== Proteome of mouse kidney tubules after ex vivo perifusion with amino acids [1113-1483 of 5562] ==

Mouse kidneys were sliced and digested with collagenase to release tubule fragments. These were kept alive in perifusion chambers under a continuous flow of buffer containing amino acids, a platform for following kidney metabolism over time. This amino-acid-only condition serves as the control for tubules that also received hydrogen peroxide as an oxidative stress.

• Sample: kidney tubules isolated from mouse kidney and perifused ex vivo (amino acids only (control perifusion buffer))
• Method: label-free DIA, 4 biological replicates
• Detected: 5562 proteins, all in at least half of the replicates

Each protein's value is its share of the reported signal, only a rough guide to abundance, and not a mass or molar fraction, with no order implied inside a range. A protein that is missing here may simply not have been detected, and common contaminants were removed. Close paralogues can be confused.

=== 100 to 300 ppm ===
• Ccdc90b
• Clpx
• Dnpep
• Ergic1
• Erp29
• Lmnb2
• Mrpl17
• Mrps27
• Pfn2
• Tars2
• Tomm5
• Treh
• Txn2
• Ube2m
• Ugt2b38
• Ugt8

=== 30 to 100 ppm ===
• Abcb7
• Abcb8
• Acot11
• Acot12
• Acot4
• Acsf2
• Adam10
• Afg3l1
• Ahcyl2
• Ahnak
• Ahsa1
• Aif1l
• Aimp1
• Akap1
• Akr1c19
• Ankhd1
• Anxa11
• Ap2b1
• Ap3b1
• Apeh
• Apmap
• Apoa1
• Apoa4
• Aqp2
• Arglu1
• Arpp19
• Asah1
• Atp11a
• Atp13a1
• Atp5mg
• Atp6v1c2
• Atp6v1g3
• Bclaf1
• Bola1
• Bsnd
• Btf3
• Bzw1
• C1qbp
• Ca4
• Ca5b
• Cab39
• Cald1
• Calu
• Camk2d
• Capn2
• Caprin1
• Ccs
• Cdh1
• Cdv3
• Chchd7
• Chmp1b2
• Chmp4b
• Chp1
• Clmn
• Clpb
• Coa7
• Col4a5
• Copa
• Coq5
• Coro1b
• Coro7
• Cpne3
• Crat
• Ctnnb1
• Cyp4a12a
• Cyp51a1
• Dbi
• Dbnl
• Dctn1
• Dctn2
• Ddc
• Ddrgk1
• Ddt
• Ddx5
• Dhx9
• Dpp3
• Dstn
• Echdc1
• Edf1
• Eef1g
• Eif1a/Eif1ax
• Eif2s2
• Eif3b
• Eif3d
• Eif3e
• Eif3i
• Eif4a3
• Eif4b
• Eif4e
• Eif4g2
• Elob
• Emc10
• Emc4
• Emc7
• Entpd5
• Eprs1
• Eps8l2
• Ergic3
• Eva1a
• Fabp4
• FAM120A
• Farsb
• Fcho2
• Fdxr
• Fech
• Fgb
• Fhit
• Fmo4
• Fmo5
• Fth1
• Ftl1
• Fubp1
• Fxn
• Galc
• Galns
• Gar1
• Gars1
• Gcn1
• Get3
• Gga1
• Glb1l
• Glrx3
• Gnaq
• Grb2
• Hacl1
• Hdhd3
• Hebp1
• Hmga1
• Hprt1
• Hscb
• Hspa1b/Hspa1a
• Hsph1
• Igf2r
• Iqgap1
• Irgm1
• Itga3
• Itpr1
• Kars1
• Khsrp
• Klc4
• Kpnb1
• Krt18
• Krt7
• Lama1
• Lgals1
• Lima1
• Lman1
• Lonp1
• Lonp2
• Lpcat3
• Lrrc59
• Macroh2a2
• Magt1
• Man1a1
• Man2b1
• Manba
• Maoa
• Mapk1
• Mapre1
• Mapre2
• Mat2b
• Mavs
• Mcee
• Me3
• Mecp2
• Mep1b
• Mesd
• Mfsd4b5
• Mia3
• Mme
• Mocs3
• Mrpl10
• Mrpl18
• Mrpl19
• Mrpl38
• Mrpl47
• Mrps10
• Mrps15
• Mrps22
• Mrps31
• Mrps33
• Mrps35
• Mrps9
• Mtg1
• Mthfsl
• Mtnd5
• Mtpn
• Mtres1
• Mup20
• Mup3
• Mybbp1a
• Mylk
• Myo18a
• Naca
• Nars1
• Naxd
• Nccrp1
• Ndrg3
• Ndufab1
• Ndufaf2
• Ndufaf4
• Ndufaf7
• Ndufb7
• Nedd8
• Nfu1
• Nhlrc3
• Nipsnap1
• Nono
• Npc2
• Npepl1
• Nt5e
• Ola1
• Opa3
• Oplah
• Ostf1
• Pa2g4
• Pacsin2
• Pafah2
• Pals2
• Parva
• Pbld2
• Pcyt1a
• Pcyt2
• Pdap1
• Pdcd10
• Pdxk
• Pfkm
• Pfn1
• Pigs
• Plekha7
• Plekho2
• Plxnb2
• Pnpt1
• Poldip2
• Ppa1
• Ppcs
• Ppm1h
• Ppp1ca
• Ppp1cc
• Ppp2r1a
• Prkar2a
• Prpf8
• Prxl2a
• Psma3
• Psma6
• Psmc3
• Psmc4
• Psmc6
• Psmd1
• Psmd14
• Psme1
• Ptges3
• Pvalb
• Qars1
• Rab11fip3
• Rab24
• Rala
• Ralb
• Ranbp1
• Rars1
• Rars2
• Rbbp9
• Rbm14
• Rcc1
• Retsat
• Rhot2
• Rnpep
• Romo1
• Rpl30
• Rpl5
• Rps15
• Rps27
• Rps28
• Rtn4
• Rufy3
• Sarnp
• Sash1
• Scin
• Sdhaf4
• Sdhd
• Sec24c
• Sec31a
• Sec62
• Sephs1
• Sepsecs
• Septin11
• Serhl
• Set
• Sf3a1
• Sf3b2
• Sfxn5
• Shmt1
• Sigirr
• Slc12a3
• Slc16a10
• Slc25a16
• Slc25a51
• Slc30a9
• Slc51b
• Slc5a8
• Slc6a18
• Slc6a20b
• Slco1a1
• Smim26
• Snap29
• Snx2
• Snx5
• Spcs3
• Srp54
• Srp68
• Srsf3
• Stoml2
• Stt3b
• Stxbp2
• Sub1
• Sumo3
• Supv3l1
• Syne1
• Tcp1
• Tex264
• Tfg
• Thrap3
• Timm13
• Timm50
• Timm8a1
• Tinagl1
• Tjp1
• Tmco1
• Tmem160
• Tmem176b
• Tmem205
• Tmtc3
• Top1
• Tpd52
• Tpd52l2
• Tpm2
• Tpmt
• Tra2b
• Ttc38
• Uba2
• Ube2k
• Ube2v2
• Upf1
• Uroc1
• Uso1
• Vac14
• Vamp8
• Vnn1
• Vps25
• Ykt6
• Ywhag
• Ywhah
• Znf22
• Zyx
• Zzef1